Title: At5g58100, Transmembrane protein in Arabidopsis thaliana [AT5G58100]

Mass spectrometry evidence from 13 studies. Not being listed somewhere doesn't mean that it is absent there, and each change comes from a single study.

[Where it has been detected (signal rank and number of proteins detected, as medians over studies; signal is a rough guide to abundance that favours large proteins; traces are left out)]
- whole plant  no. 2300 of 8500 (2 studies, 270 to 4300)
- root  no. 2300 of 6600 (3 studies, 1500 to 3100)
- seed  no. 2700 of 7800 (1 study)
- seedling  no. 2800 of 4700 (3 studies, 2100 to 2800)

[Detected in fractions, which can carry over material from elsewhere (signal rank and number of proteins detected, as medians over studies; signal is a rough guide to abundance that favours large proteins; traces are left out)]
- seed, monosomes  no. 860 of 6300 (1 study)
- inflorescence, nuclei-enriched extract  no. 900 of 3200 (1 study)
- root, plasma membrane  no. 1100 of 4800 (1 study)
- seed, polysomes  no. 1200 of 5300 (1 study)

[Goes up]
- pNHP1 line vs wild type, in leaves of 28-day-old Arabidopsis thaliana plants: 1.8-fold (n=3)
- pNHP2 line vs wild type, in leaves of 28-day-old Arabidopsis thaliana plants: 1.8-fold (n=3)
- Cvi-0 vs Col-0, imbibed seeds, monosomal fraction, in seeds of Arabidopsis thaliana accession Cvi-0 vs seeds of Arabidopsis thaliana accession Col-0: 1.6-fold (n=3)

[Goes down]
- imbibed (48 h) vs after-ripened seeds, monosomal fraction, in seeds of Arabidopsis thaliana accession Cvi-0: 2.4-fold (n=3)
- carbon starvation vs control with carbon, in Arabidopsis thaliana Col-0 plants: 3-fold (n=4)
- nitrogen starvation vs control with nitrogen, in atg5 knockout, in Arabidopsis thaliana plants: 1.6-fold (n=4)
- nitrogen starvation vs control with nitrogen, in atg7 knockout, in Arabidopsis thaliana plants: 2-fold (n=4)
- carbon starvation vs control with carbon, in atg8 nine-gene mutant, in Arabidopsis thaliana plants: 1.7-fold (n=4)